**atad3, ATPase family AAA domain containing 3, Danio rerio**

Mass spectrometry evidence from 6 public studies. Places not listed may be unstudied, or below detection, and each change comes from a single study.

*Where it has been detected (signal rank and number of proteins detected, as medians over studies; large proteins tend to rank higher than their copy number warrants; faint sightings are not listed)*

  liver  no. 900 of 5200 (1 study)
  PAC2 cells  no. 1000 of 6400 (1 study)
  ventricle  no. 950 of 5000 (1 study)
  sperm  no. 940 of 4700 (1 study)
  atrium  no. 1300 of 5300 (1 study)
  gastrointestinal tract  no. 1100 of 1700 (1 study)
  larva  no. 2800 of 6000 (1 study)